## Mouse colonic epithelial cells: wild-type Citrobacter rodentium infection versus uninfected [1-401 of 2811]

Citrobacter rodentium colonizes the mouse colon by attaching to epithelial cells and delivering effector proteins through a type III secretion system. This leads to epithelial hyperplasia, loss of differentiated cell functions and a strong mucosal immune response. Colonic epithelial cells from infected and uninfected mice were compared, each sample pooling protein from several animals.

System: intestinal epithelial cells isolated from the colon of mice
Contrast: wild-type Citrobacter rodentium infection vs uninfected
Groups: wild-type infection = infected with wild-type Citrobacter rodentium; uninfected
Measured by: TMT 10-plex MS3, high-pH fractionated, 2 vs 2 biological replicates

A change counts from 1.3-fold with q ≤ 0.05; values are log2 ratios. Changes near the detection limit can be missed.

Of 7145 proteins tested, 1370 were higher and 1441 lower in “wild-type infection” than in “uninfected”.

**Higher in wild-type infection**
Cathelicidin antimicrobial peptide (Camp): +4.9, 2/2 agree; Phospholipid-transporting ATPase ABCA1 (Abca1): +4.7, 2/2 agree; Chloride channel accessory 4B (Clca4b): +4.4, 2/2 agree; Protein S100-A9 (S100a9): +4.3, 2/2 agree; BCL-6 corepressor-like protein 1 (Bcorl1): +4.2, 2/2 agree; Sodium/potassium-transporting ATPase subunit beta-2 (Atp1b2): +4.2, 2/2 agree; Neutrophilic granule protein (Ngp): +4.1, 2/2 agree; Regenerating islet-derived protein 3-gamma (Reg3g): +4.1, 2/2 agree; CCN family member 1 (Ccn1): +4.0, 2/2 agree; Antileukoproteinase (Slpi): +3.6, 2/2 agree; Placenta-expressed transcript 1 protein (Plet1): +3.3, 2/2 agree; Indoleamine 2,3-dioxygenase 1 (Ido1): +3.3, 2/2 agree; Protein S100-A8 (S100a8): +3.1, 2/2 agree; Interferon-inducible GTPase 1 (Iigp1): +3.0, 2/2 agree; T-cell-specific guanine nucleotide triphosphate-binding protein 2 (Tgtp2): +2.9, 2/2 agree; Immunity-related GTPase family M protein 3 (Igtp): +2.5, 2/2 agree; Lymphocyte antigen 6A-2/6E-1 (Ly6a): +2.5, 2/2 agree; Nitric oxide synthase, inducible (Nos2): +2.5, 2/2 agree; Sodium/glucose cotransporter 4 (Slc5a9): +2.4, 2/2 agree.
H-2 class II histocompatibility antigen gamma chain (Cd74): +2.4, 2/2 agree; Lymphocyte antigen 6D (Ly6d): +2.4, 2/2 agree; Tripartite motif-containing 15 (Trim15): +2.3, 2/2 agree; Protachykinin-1 (Tac1): +2.3, 2/2 agree; Myeloperoxidase (Mpo): +2.2, 2/2 agree; Tumor necrosis factor receptor superfamily member 1B (Tnfrsf1b): +2.1, 2/2 agree; TRAF-interacting protein with FHA domain-containing protein A (Tifa): +2.1, 2/2 agree; Chloride channel accessory 3B (Clca3b): +2.0, 2/2 agree; DNA dC->dU-editing enzyme APOBEC-3 (Apobec3): +2.0, 2/2 agree; CD177 antigen (Cd177): +2.0, 2/2 agree; Leucine-rich HEV glycoprotein (Lrg1): +1.9, 2/2 agree; Dual oxidase maturation factor 2 (Duoxa2): +1.9, 2/2 agree; Gastrotropin (Fabp6): +1.9, 2/2 agree; Scavenger receptor cysteine-rich domain-containing protein DMBT1 (Dmbt1): +1.9, 2/2 agree; Prolyl 4-hydroxylase subunit alpha-1 (P4ha1): +1.9, 2/2 agree; Tumor necrosis factor alpha-induced protein 3 (Tnfaip3): +1.9, 2/2 agree; Organic solute transporter subunit beta (Slc51b): +1.8, 2/2 agree; Z-DNA-binding protein 1 (Zbp1): +1.8, 2/2 agree; Transferrin receptor protein 1 (Tfrc): +1.8, 2/2 agree.
Centrosomal protein of 55 kDa (Cep55): +1.8, 2/2 agree; Glycine amidinotransferase, mitochondrial (Gatm): +1.7, 2/2 agree; Monocyte differentiation antigen CD14 (Cd14): +1.7, 2/2 agree; Bone marrow stromal antigen 2 (Bst2): +1.7, 2/2 agree; Ubiquitin-conjugating enzyme E2 C (Ube2c): +1.6, 2/2 agree; Targeting protein for Xklp2 (Tpx2): +1.6, 2/2 agree; Lactotransferrin (Ltf): +1.6, 2/2 agree; Protein furry homolog (Fry): +1.6, 2/2 agree; Stearoyl-CoA desaturase 2 (Scd2): +1.6, 2/2 agree; Apolipoprotein L 10A (Apol10a): +1.6, 2/2 agree; Cytoskeleton-associated protein 2-like (Ckap2l): +1.6, 2/2 agree; H-2 class I histocompatibility antigen, D-B alpha chain (H2-D1): +1.5, 2/2 agree; NAD(P)H oxidase (H(2)O(2)-forming) (Duox2): +1.5, 2/2 agree; Serine/threonine-protein kinase PLK1 (Plk1): +1.5, 2/2 agree; Aurora kinase A (Aurka): +1.5, 2/2 agree; Anillin (Anln): +1.5, 2/2 agree; Interleukin-4 receptor subunit alpha (Il4r): +1.5, 2/2 agree; G patch domain-containing protein 4 (Gpatch4): +1.5, 2/2 agree; Alpha-1-acid glycoprotein 2 (Orm2): +1.5, 2/2 agree.
Inner centromere protein (Incenp): +1.5, 2/2 agree; Borealin (Cdca8): +1.5, 2/2 agree; DNA topoisomerase 2-alpha (Top2a): +1.5, 2/2 agree; GTP-binding protein (Ifi47): +1.5, 2/2 agree; DNA excision repair protein ERCC-6-like (Ercc6l): +1.5, 2/2 agree; Chromosome-associated kinesin KIF4 (Kif4): +1.5, 2/2 agree; Polyamine-modulated factor 1 (Pmf1): +1.4, 2/2 agree; Signal transducer and activator of transcription (Stat1): +1.4, 2/2 agree; Mucin-1 (Muc1): +1.4, 2/2 agree; Cell growth-regulating nucleolar protein (Lyar): +1.4, 2/2 agree; Coiled-coil domain-containing protein 124 (Ccdc124): +1.4, 2/2 agree; Guanylate-binding protein 5 (Gbp5): +1.4, 2/2 agree; Ubiquitin-associated protein 2 (Ubap2): +1.4, 2/2 agree; Nucleolar complex protein 3 homolog (Noc3l): +1.4, 2/2 agree; Guanine nucleotide-binding protein-like 3 (Gnl3): +1.4, 2/2 agree; Caprin-1 (Caprin1): +1.4, 2/2 agree; Stimulator of interferon genes protein (Sting1): +1.4, 2/2 agree; Y-box-binding protein 1 (Ybx1): +1.4, 2/2 agree; Protein RRP5 homolog (Pdcd11): +1.4, 2/2 agree.
H-2 class II histocompatibility antigen, I-E beta chain (H2-Eb1): +1.4, 2/2 agree; Proliferation marker protein Ki-67 (Mki67): +1.4, 2/2 agree; RRP15-like protein (Rrp15): +1.4, 2/2 agree; PIN2/TERF1-interacting telomerase inhibitor 1 (Pinx1): +1.4, 2/2 agree; Lysine-rich nucleolar protein 1 (Knop1): +1.4, 2/2 agree; RNA helicase (Ddx24): +1.4, 2/2 agree; Nucleolar protein 16 (Nop16): +1.4, 2/2 agree; Antigen peptide transporter 1 (Tap1): +1.4, 2/2 agree; Baculoviral IAP repeat-containing protein 5 (Birc5): +1.4, 2/2 agree; U3 small nucleolar ribonucleoprotein protein MPP10 (Mphosph10): +1.3, 2/2 agree; Ribosomal RNA processing protein 1 homolog B (Rrp1b): +1.3, 2/2 agree; Nucleolar complex protein 2 homolog (Noc2l): +1.3, 2/2 agree; DnaJ homolog subfamily C member 15 (Dnajc15): +1.3, 2/2 agree; Ribosome biogenesis protein NOP53 (Nop53): +1.3, 2/2 agree; Cytoskeleton-associated protein 2 (Ckap2): +1.3, 2/2 agree; URB2 ribosome biogenesis 2 homolog (S. cerevisiae) (Urb2): +1.3, 2/2 agree; Ubiquitin carboxyl-terminal hydrolase 36 (Usp36): +1.3, 2/2 agree; Notchless protein homolog 1 (Nle1): +1.3, 2/2 agree; Kinesin-like protein KIF20B (Kif20b): +1.3, 2/2 agree.
Protein KRI1 homolog (Kri1): +1.3, 2/2 agree; Protein S100-G (S100g): +1.3, 2/2 agree; Fibrous sheath-interacting protein 2 (Fsip2): +1.3, 2/2 agree; Protein LTV1 homolog (Ltv1): +1.3, 2/2 agree; Y-box-binding protein 3 (Ybx3): +1.3, 2/2 agree; DNA-directed RNA polymerase I subunit RPA34 (Polr1g): +1.3, 2/2 agree; p21-activated protein kinase-interacting protein 1 (Pak1ip1): +1.3, 2/2 agree; RNA-binding protein 28 (Rbm28): +1.3, 2/2 agree; Aurora kinase B (Aurkb): +1.3, 2/2 agree; Receptor-interacting serine/threonine-protein kinase 3 (Ripk3): +1.3, 2/2 agree; MKI67 FHA domain-interacting nucleolar phosphoprotein (Nifk): +1.3, 2/2 agree; Probable ribosome biogenesis protein RLP24 (Rsl24d1): +1.3, 2/2 agree; Lymphocyte-specific helicase (Hells): +1.3, 2/2 agree; Proteasome subunit beta type-8 (Psmb8): +1.3, 2/2 agree; Kinesin-like protein KIF2C (Kif2c): +1.3, 2/2 agree; PRKR-interacting protein 1 (Prkrip1): +1.3, 2/2 agree; Myb-binding protein 1A (Mybbp1a): +1.3, 2/2 agree; CCAAT/enhancer-binding protein zeta (Cebpz): +1.3, 2/2 agree; Surfeit locus protein 6 (Surf6): +1.3, 2/2 agree.
Ribosomal RNA processing protein 36 homolog (Rrp36): +1.3, 2/2 agree; ATP-dependent RNA helicase DDX18 (Ddx18): +1.3, 2/2 agree; Tumor necrosis factor receptor superfamily member 1A (Tnfrsf1a): +1.2, 2/2 agree; TRAF-type zinc finger domain-containing protein 1 (Trafd1): +1.2, 2/2 agree; Claspin (Clspn): +1.2, 2/2 agree; Kinetochore protein Spc24 (Spc24): +1.2, 2/2 agree; Ribosomal RNA processing protein 1 homolog A (Rrp1): +1.2, 2/2 agree; Rac GTPase-activating protein 1 (Racgap1): +1.2, 2/2 agree; DNA-directed RNA polymerase I subunit RPA1 (Polr1a): +1.2, 2/2 agree; RNA-binding protein 3 (Rbm3): +1.2, 2/2 agree; Zinc finger CCHC domain-containing protein 2 (Zcchc2): +1.2, 2/2 agree; Protein SDA1 (Sdad1): +1.2, 2/2 agree; Zinc finger CCHC domain-containing protein 9 (Zcchc9): +1.2, 2/2 agree; ATP-dependent RNA helicase DDX54 (Ddx54): +1.2, 2/2 agree; Probable RNA-binding protein 19 (Rbm19): +1.2, 2/2 agree; Plasminogen activator inhibitor 1 RNA-binding protein (Serbp1): +1.2, 2/2 agree; Sororin (Cdca5): +1.2, 2/2 agree; pre-rRNA 2'-O-ribose RNA methyltransferase FTSJ3 (Ftsj3): +1.2, 2/2 agree; Antigen peptide transporter 2 (Tap2): +1.2, 2/2 agree.
Kinesin-like protein KIF11 (Kif11): +1.2, 2/2 agree; Probable rRNA-processing protein EBP2 (Ebna1bp2): +1.2, 2/2 agree; RRP12-like protein (Rrp12): +1.2, 2/2 agree; Deubiquitinating enzyme A (Otud5): +1.2, 2/2 agree; Protein FAM83D (Fam83d): +1.2, 2/2 agree; IgE-binding protein (Iap): +1.2, 2/2 agree; U3 small nucleolar RNA-associated protein 14 homolog A (Utp14a): +1.2, 2/2 agree; Caspase recruitment domain-containing protein 11 (Card11): +1.2, 2/2 agree; Kinesin-like protein KIF22 (Kif22): +1.2, 2/2 agree; Ribosomal RNA-processing protein 8 (Rrp8): +1.2, 2/2 agree; Probable ATP-dependent RNA helicase DDX52 (Ddx52): +1.2, 2/2 agree; Small subunit processome component 20 homolog (Utp20): +1.2, 2/2 agree; Alpha-taxilin (Txlna): +1.2, 2/2 agree; Peptidoglycan recognition protein 1 (Pglyrp1): +1.2, 2/2 agree; Acyl-CoA 6-desaturase (Fads2): +1.1, 2/2 agree; Ribosomal L1 domain-containing protein 1 (Rsl1d1): +1.1, 2/2 agree; Nuclear receptor coactivator 6 (Ncoa6): +1.1, 2/2 agree; WD repeat and HMG-box DNA-binding protein 1 (Wdhd1): +1.1, 2/2 agree; Interferon regulatory factor 1 (Irf1): +1.1, 2/2 agree.
Nucleolar protein 10 (Nol10): +1.1, 2/2 agree; Nucleolar protein 14 (Nop14): +1.1, 2/2 agree; RNA-binding protein FUS (Fus): +1.1, 2/2 agree; Cell division cycle-associated protein 2 (Cdca2): +1.1, 2/2 agree; Condensin complex subunit 2 (Ncaph): +1.1, 2/2 agree; Deoxynucleotidyltransferase terminal-interacting protein 2 (Dnttip2): +1.1, 2/2 agree; DNA-directed RNA polymerase I subunit RPA49 (Polr1e): +1.1, 2/2 agree; MLV-related proviral Env polyprotein (P10404): +1.1, 2/2 agree; KRR1 small subunit processome component homolog (Krr1): +1.1, 2/2 agree; DNA (cytosine-5)-methyltransferase 1 (Dnmt1): +1.1, 2/2 agree; Serum response factor-binding protein 1 (Srfbp1): +1.1, 2/2 agree; Periodic tryptophan protein 2 homolog (Pwp2): +1.1, 2/2 agree; Apolipoprotein C-IV (Apoc4): +1.1, 2/2 agree; ATP-dependent RNA helicase DDX51 (Ddx51): +1.1, 2/2 agree; Kinetochore protein Hec1 (Ndc80): +1.1, 2/2 agree; Protein CASC3 (Casc3): +1.1, 2/2 agree; Gap junction beta-1 protein (Gjb1): +1.1, 2/2 agree; Lymphocyte antigen 6 complex, locus M (Ly6m): +1.1, 2/2 agree; Trinucleotide repeat-containing gene 6A protein (Tnrc6a): +1.1, 2/2 agree.
Protein CIP2A (Cip2a): +1.1, 2/2 agree; Ribonucleoside-diphosphate reductase subunit M2 (Rrm2): +1.1, 2/2 agree; 40S ribosomal protein S30 (Fau): +1.1, 2/2 agree; Lipopolysaccharide-binding protein (Lbp): +1.1, 2/2 agree; Sp110 nuclear body protein (Sp110): +1.1, 2/2 agree; CDKN2AIP N-terminal-like protein (Cdkn2aipnl): +1.1, 2/2 agree; MARCKS-related protein (Marcksl1): +1.1, 2/2 agree; Probable ATP-dependent RNA helicase DDX27 (Ddx27): +1.1, 2/2 agree; Ribosome biogenesis regulatory protein homolog (Rrs1): +1.1, 2/2 agree; Pescadillo homolog (Pes1): +1.1, 2/2 agree; Ribonucleoside-diphosphate reductase large subunit (Rrm1): +1.1, 2/2 agree; Protein-tyrosine kinase 6 (Ptk6): +1.1, 2/2 agree; Probable 28S rRNA (cytosine-C(5))-methyltransferase (Nop2): +1.1, 2/2 agree; ESF1 homolog (Esf1): +1.1, 2/2 agree; DDB1- and CUL4-associated factor 13 (Dcaf13): +1.1, 2/2 agree; Protein PRRC2A (Prrc2a): +1.1, 2/2 agree; Apolipoprotein C-I (Apoc1): +1.1, 2/2 agree; DNA repair and recombination protein RAD54-like (Rad54l): +1.1, 2/2 agree; Arginase-2, mitochondrial (Arg2): +1.1, 2/2 agree.
RNA exonuclease 4 (Rexo4): +1.1, 2/2 agree; HEAT repeat-containing protein 1 (Heatr1): +1.0, 2/2 agree; Fatty acyl-CoA reductase 1 (Far1): +1.0, 2/2 agree; Suppressor of SWI4 1 homolog (Ppan): +1.0, 2/2 agree; Alpha-1,3-mannosyl-glycoprotein 4-beta-N-acetylglucosaminyltransferase C (Mgat4c): +1.0, 2/2 agree; Dehydrogenase/reductase SDR family member 9 (Dhrs9): +1.0, 2/2 agree; WD repeat-containing protein 46 (Wdr46): +1.0, 2/2 agree; Cyclin-dependent kinase 1 (Cdk1): +1.0, 2/2 agree; RNA-binding protein 34 (Rbm34): +1.0, 2/2 agree; Immunoglobulin superfamily member 10 (Igsf10): +1.0, 2/2 agree; U3 small nucleolar RNA-associated protein NOL7 (Nol7): +1.0, 2/2 agree.

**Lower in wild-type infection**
FXYD domain-containing ion transport regulator (Fxyd4): -4.6, 2/2 agree; Methyltransferase-like 7A2 (Mettl7a2): -4.3, 2/2 agree; Pentaxin (Mptx1): -3.7, 2/2 agree; Angiogenin-4 (Ang4): -3.2, 2/2 agree; Regenerating islet-derived protein 4 (Reg4): -2.7, 2/2 agree; Glucose-6-phosphate exchanger SLC37A2 (Slc37a2): -2.5, 2/2 agree; Indolethylamine N-methyltransferase (Inmt): -2.4, 2/2 agree; Carboxypeptidase M (Cpm): -2.3, 2/2 agree; Solute carrier family 15 member 1 (Slc15a1): -2.2, 2/2 agree; Alpha-1B-glycoprotein (A1bg): -2.1, 2/2 agree; Calcium-activated chloride channel regulator 1 (Clca1): -2.1, 2/2 agree; Cytochrome P450, family 2, subfamily c, polypeptide 68 (Cyp2c68): -2.1, 2/2 agree; Sodium-dependent phosphate transporter 1 (Slc20a1): -2.1, 2/2 agree; Carbonic anhydrase 3 (Ca3): -2.0, 2/2 agree; Cytochrome P450 2F2 (Cyp2f2): -2.0, 2/2 agree; Arginase-1 (Arg1): -2.0, 2/2 agree; Cytochrome c oxidase subunit 7A1, mitochondrial (Cox7a1): -1.9, 2/2 agree; Scinderin (Scin): -1.9, 2/2 agree; Syncollin (Sycn): -1.8, 2/2 agree; Trans-1,2-dihydrobenzene-1,2-diol dehydrogenase (Dhdh): -1.8, 2/2 agree; Phosphoenolpyruvate carboxykinase, cytosolic [GTP] (Pck1): -1.8, 2/2 agree; Intelectin-1a (Itln1): -1.8, 2/2 agree; Phospholipase B-like (Plbd1): -1.8, 2/2 agree; SUN domain-containing protein 2 (Sun2): -1.7, 2/2 agree; Anoctamin-1 (Ano1): -1.7, 2/2 agree; Peroxiredoxin-6 (Prdx6): -1.7, 2/2 agree.
L-lactate dehydrogenase B chain (Ldhb): -1.6, 2/2 agree; Chymotrypsin-like elastase family member 1 (Cela1): -1.6, 2/2 agree; 4-aminobutyrate aminotransferase, mitochondrial (Abat): -1.6, 2/2 agree; Gamma-glutamyl hydrolase (Ggh): -1.6, 2/2 agree; Interleukin-1 (Il1rn): -1.6, 2/2 agree; Serine protease inhibitor A3K (Serpina3k): -1.6, 2/2 agree; Tubulin polymerization-promoting protein family member 3 (Tppp3): -1.6, 2/2 agree; Metallothionein-2 (Mt2): -1.6, 2/2 agree; 5'-nucleotidase (Nt5e): -1.6, 2/2 agree; Methanethiol oxidase (Selenbp1): -1.6, 2/2 agree; 4-hydroxyphenylpyruvate dioxygenase (Hpd): -1.6, 2/2 agree; GMP reductase 1 (Gmpr): -1.6, 2/2 agree; Profilin-2 (Pfn2): -1.6, 2/2 agree; Cysteine sulfinic acid decarboxylase (Csad): -1.6, 2/2 agree; Histamine N-methyltransferase (Hnmt): -1.6, 2/2 agree; Fc fragment of IgG-binding protein (Fcgbp): -1.5, 2/2 agree; Cytochrome P450 CYP2D22 (Cyp2d22): -1.5, 2/2 agree; Radixin (Rdx): -1.5, 2/2 agree; Heme-binding protein 1 (Hebp1): -1.5, 2/2 agree; Hydroxylysine kinase (Hykk): -1.5, 2/2 agree; N-fatty-acyl-amino acid synthase/hydrolase PM20D1 (Pm20d1): -1.5, 2/2 agree; Chloride intracellular channel protein (Clic5): -1.5, 2/2 agree; Aromatic-L-amino-acid decarboxylase (Ddc): -1.5, 2/2 agree; Phytanoyl-CoA dioxygenase domain-containing protein 1 (Phyhd1): -1.4, 2/2 agree; Phosphoglucomutase-like protein 5 (Pgm5): -1.4, 2/2 agree; Carbonic anhydrase 2 (Ca2): -1.4, 2/2 agree.
5-oxoprolinase (Oplah): -1.4, 2/2 agree; UPF0462 protein C4orf33 homolog (D3Ertd751e): -1.4, 2/2 agree; Glycogen phosphorylase, muscle form (Pygm): -1.4, 2/2 agree; Sideroflexin-3 (Sfxn3): -1.4, 2/2 agree; Gelsolin (Gsn): -1.4, 2/2 agree; ATP-dependent translocase ABCB1 (Abcb1a): -1.4, 2/2 agree; 2-iminobutanoate/2-iminopropanoate deaminase (Rida): -1.4, 2/2 agree; Annexin A3 (Anxa3): -1.4, 2/2 agree; Enoyl-CoA hydratase domain-containing protein 3, mitochondrial (Echdc3): -1.4, 2/2 agree; Alpha-actinin cytoskeletal isoform (Actn1): -1.4, 2/2 agree; Glutathione S-transferase Mu 1 (Gstm1): -1.4, 2/2 agree; Glutathione S-transferase Mu 2 (Gstm2): -1.4, 2/2 agree; N-acetylneuraminate lyase (Npl): -1.4, 2/2 agree; Dimethylaniline monooxygenase [N-oxide-forming] 4 (Fmo4): -1.4, 2/2 agree; Collagen alpha-1(XXVIII) chain (Col28a1): -1.4, 2/2 agree; Glutathione S-transferase A3 (Gsta3): -1.3, 2/2 agree; Aldo-keto reductase family 1 member B1 (Akr1b1): -1.3, 2/2 agree; Checkpoint protein HUS1 (Hus1): -1.3, 2/2 agree; N-acyl-aromatic-L-amino acid amidohydrolase (carboxylate-forming) (Acy3): -1.3, 2/2 agree; Glutathione S-transferase theta-1 (Gstt1): -1.3, 2/2 agree; [Pyruvate dehydrogenase (acetyl-transferring)] kinase isozyme 2, mitochondrial (Pdk2): -1.3, 2/2 agree; Dihydropyrimidine dehydrogenase [NADP(+)] (Dpyd): -1.3, 2/2 agree; Acylcarnitine hydrolase (Ces2c): -1.3, 2/2 agree; Serine hydrolase RBBP9 (Rbbp9): -1.3, 2/2 agree; Glyoxalase domain-containing protein 5 (Glod5): -1.3, 2/2 agree; Tetratricopeptide repeat protein 38 (Ttc38): -1.3, 2/2 agree.
Chloride anion exchanger (Slc26a3): -1.3, 2/2 agree; Putative hydrolase DDAH2 (Ddah2): -1.3, 2/2 agree; Glycogen phosphorylase, liver form (Pygl): -1.3, 2/2 agree; Amine oxidase [flavin-containing] B (Maob): -1.3, 2/2 agree; Sedoheptulokinase (Shpk): -1.3, 2/2 agree; Galactose mutarotase (Galm): -1.3, 2/2 agree; Prostaglandin reductase 2 (Ptgr2): -1.3, 2/2 agree; Aldehyde dehydrogenase, cytosolic 1 (Aldh1a7): -1.3, 2/2 agree; Annexin A5 (Anxa5): -1.3, 2/2 agree; Moesin (Msn): -1.3, 2/2 agree; Amine oxidase (Aoc1): -1.3, 2/2 agree; Sideroflexin-5 (Sfxn5): -1.3, 2/2 agree; 4-hydroxy-2-oxoglutarate aldolase, mitochondrial (Hoga1): -1.3, 2/2 agree; CAR-like soluble protein (Gm1123): -1.3, 2/2 agree; Kallikrein-1 (Klk1): -1.3, 2/2 agree; Phosphatidylinositol-3,4-bisphosphate 4-phosphatase (Inpp4b): -1.3, 2/2 agree; Four and a half LIM domains protein 1 (Fhl1): -1.3, 2/2 agree; Sulfotransferase 1C2 (Sult1c2): -1.3, 2/2 agree; Cofilin-2 (Cfl2): -1.3, 2/2 agree; Podocan (Podn): -1.2, 2/2 agree; Tumor necrosis factor alpha-induced protein 8-like protein 3 (Tnfaip8l3): -1.2, 2/2 agree; PH domain leucine-rich repeat-containing protein phosphatase 2 (Phlpp2): -1.2, 2/2 agree; Prolactin-induced protein (Sval1): -1.2, 2/2 agree; Constitutive NOS (Nos1): -1.2, 2/2 agree; 1,4-alpha-glucan-branching enzyme (Gbe1): -1.2, 2/2 agree; Ubiquitin carboxyl-terminal hydrolase isozyme L1 (Uchl1): -1.2, 2/2 agree.
Aldo-keto reductase family 1 member B7 (Akr1b7): -1.2, 2/2 agree; Guanidinoacetate N-methyltransferase (Gamt): -1.2, 2/2 agree; Glutathione S-transferase Mu 7 (Gstm7): -1.2, 2/2 agree; Threonine synthase-like 2 (Thnsl2): -1.2, 2/2 agree; Mimecan (Ogn): -1.2, 2/2 agree; Acyl-Coenzyme A dehydrogenase family, member 12 (Acad12): -1.2, 2/2 agree; Aldehyde dehydrogenase, mitochondrial (Aldh2): -1.2, 2/2 agree; Phosphoinositide phospholipase C (Plcd1): -1.2, 2/2 agree; Fatty acid-binding protein, adipocyte (Fabp4): -1.2, 2/2 agree; Phenazine biosynthesis-like domain-containing protein 2 (Pbld2): -1.2, 2/2 agree; Carotenoid-cleaving dioxygenase, mitochondrial (Bco2): -1.2, 2/2 agree; Ezrin (Ezr): -1.2, 2/2 agree; Dihydropyrimidinase-related protein 3 (Dpysl3): -1.2, 2/2 agree; Sulfotransferase 1B1 (Sult1b1): -1.2, 2/2 agree; Ester hydrolase C11orf54 homolog (Q91V76): -1.2, 2/2 agree; Ras suppressor protein 1 (Rsu1): -1.2, 2/2 agree; cAMP-dependent protein kinase type II-beta regulatory subunit (Prkar2b): -1.2, 2/2 agree; Sulfotransferase 2B1 (Sult2b1): -1.2, 2/2 agree; Lysophosphatidic acid phosphatase type 6 (Acp6): -1.2, 2/2 agree; Echinoderm microtubule-associated protein-like 1 (Eml1): -1.2, 2/2 agree; Peroxynitrite isomerase THAP4 (Thap4): -1.2, 2/2 agree; Integrin beta-3 (Itgb3): -1.2, 2/2 agree; Immunoglobulin lambda constant 1 (Iglc1): -1.2, 2/2 agree; Carboxymethylenebutenolidase homolog (Cmbl): -1.1, 2/2 agree; Isoaspartyl peptidase/L-asparaginase (Asrgl1): -1.1, 2/2 agree; Trefoil factor 3 (Tff3): -1.1, 2/2 agree.
Fatty acid-binding protein, intestinal (Fabp2): -1.1, 2/2 agree; Pyrethroid hydrolase Ces2a (Ces2a): -1.1, 2/2 agree; Oxysterol-binding protein (Osbpl6): -1.1, 2/2 agree; Fermitin family homolog 2 (Fermt2): -1.1, 2/2 agree; Heat shock-related 70 kDa protein 2 (Hspa2): -1.1, 2/2 agree; Creatine kinase U-type, mitochondrial (Ckmt1): -1.1, 2/2 agree; Methyltransferase-like 27 (Mettl27): -1.1, 2/2 agree; Mitochondrial coenzyme A transporter SLC25A42 (Slc25a42): -1.1, 2/2 agree; Beta-hexosaminidase subunit beta (Hexb): -1.1, 2/2 agree; Galactose-3-O-sulfotransferase 2C (Gal3st2c): -1.1, 2/2 agree; Fatty acid-binding protein, heart (Fabp3): -1.1, 2/2 agree; WD repeat, SAM and U-box domain-containing protein 1 (Wdsub1): -1.1, 2/2 agree; Acyl-coenzyme A synthetase ACSM3, mitochondrial (Acsm3): -1.1, 2/2 agree; Myosin light chain kinase, smooth muscle (Mylk): -1.1, 2/2 agree; Syntaxin-binding protein 1 (Stxbp1): -1.1, 2/2 agree; Elongation factor 1-alpha 2 (Eef1a2): -1.1, 2/2 agree; Pyridoxal kinase (Pdxk): -1.1, 2/2 agree; Carboxypeptidase Q (Cpq): -1.1, 2/2 agree; Gasdermin-C3 (Gsdmc3): -1.1, 2/2 agree; AF4/FMR2 family member 1 (Aff1): -1.1, 2/2 agree; Dehydrogenase/reductase SDR family member 11 (Dhrs11): -1.1, 2/2 agree; Tenascin XB (Tnxb): -1.1, 2/2 agree; Oxaloacetate tautomerase FAHD1, mitochondrial (Fahd1): -1.1, 2/2 agree; Leukemia inhibitory factor receptor (Lifr): -1.1, 2/2 agree; Epiplakin (Eppk1): -1.1, 2/2 agree; Methylmalonate-semialdehyde/malonate-semialdehyde dehydrogenase [acylating], mitochondrial (Aldh6a1): -1.1, 2/2 agree.
Sodium-dependent phosphate transport protein 2B (Slc34a2): -1.1, 2/2 agree; Alanine aminotransferase 2 (Gpt2): -1.1, 2/2 agree; Glutamine synthetase (Glul): -1.1, 2/2 agree; Retinol-binding protein 1 (Rbp1): -1.1, 2/2 agree; Dual specificity protein phosphatase (Dusp3): -1.1, 2/2 agree; Alcohol dehydrogenase 1 (Adh1): -1.1, 2/2 agree; Putative deoxyribonuclease TATDN1 (Tatdn1): -1.1, 2/2 agree; Calpain-9 (Capn9): -1.1, 2/2 agree; Phosphoglucomutase-1 (Pgm1): -1.1, 2/2 agree; Aldehyde dehydrogenase family 3 member B2 (Aldh3b2): -1.1, 2/2 agree; Macrophage mannose receptor 1 (Mrc1): -1.1, 2/2 agree; Glutathione S-transferase A4 (Gsta4): -1.1, 2/2 agree; Glycerophosphodiester phosphodiesterase 1 (Gde1): -1.1, 2/2 agree; Methyltransferase-like 7A1 (Mettl7a1): -1.1, 2/2 agree; 1-phosphatidylinositol 4,5-bisphosphate phosphodiesterase beta-1 (Plcb1): -1.1, 2/2 agree; Hydroxyacylglutathione hydrolase, mitochondrial (Hagh): -1.1, 2/2 agree; Nuclear transport factor 2 (Nutf2): -1.1, 2/2 agree; Cytosolic 5'-nucleotidase 3A (Nt5c3a): -1.1, 2/2 agree; Transcription termination factor 2, mitochondrial (Mterf2): -1.1, 2/2 agree; Destrin (Dstn): -1.1, 2/2 agree; Transgelin (Tagln): -1.1, 2/2 agree; Adenylyl cyclase-associated protein 2 (Cap2): -1.1, 2/2 agree; Phosphatidylinositol 5-phosphate 4-kinase type-2 alpha (Pip4k2a): -1.1, 2/2 agree; Cytochrome P450 2D10 (Cyp2d10): -1.1, 2/2 agree; Glutathione peroxidase (Gpx1): -1.1, 2/2 agree; Carbonyl reductase [NADPH] 1 (Cbr1): -1.1, 2/2 agree.
N-acetylneuraminate-9-phosphate synthase (Nans): -1.1, 2/2 agree; Sulfate transporter (Slc26a2): -1.1, 2/2 agree; UDP-glucose 6-dehydrogenase (Ugdh): -1.1, 2/2 agree; Fructose-1,6-bisphosphatase isozyme 2 (Fbp2): -1.0, 2/2 agree; Creatine kinase B-type (Ckb): -1.0, 2/2 agree; Potassium-transporting ATPase alpha chain 2 (Atp12a): -1.0, 2/2 agree; Probable aminopeptidase NPEPL1 (Npepl1): -1.0, 2/2 agree; ADP-ribosylation factor-like protein 3 (Arl3): -1.0, 2/2 agree; Pleckstrin homology domain-containing family G member 6 (Plekhg6): -1.0, 2/2 agree; Glutathione S-transferase omega-1 (Gsto1): -1.0, 2/2 agree; Alpha-aminoadipic semialdehyde dehydrogenase (Aldh7a1): -1.0, 2/2 agree; Collagen alpha-1(XV) chain (Col15a1): -1.0, 2/2 agree; Collagen alpha-1(XIV) chain (Col14a1): -1.0, 2/2 agree; NAD(P)H dehydrogenase [quinone] 1 (Nqo1): -1.0, 2/2 agree; Lactoylglutathione lyase (Glo1): -1.0, 2/2 agree; Fructose-bisphosphate aldolase B (Aldob): -1.0, 2/2 agree; EH domain-containing protein 2 (Ehd2): -1.0, 2/2 agree; Chloride intracellular channel protein 4 (Clic4): -1.0, 2/2 agree.

Neutrophil granule proteins (S100a8, S100a9, Ngp, Camp, Mpo) are strongly raised, so infiltrating neutrophils contribute to the infected epithelial preparation. Interferon-gamma targets such as Ido1, Cd74, Nos2 and immunity-related GTPases rise along with the antimicrobial lectin Reg3g. Products of secretory lineages, including Ang4, Reg4, Itln1, Clca1 and Mptx1, fall, consistent with the loss of goblet-cell and differentiated functions during infection.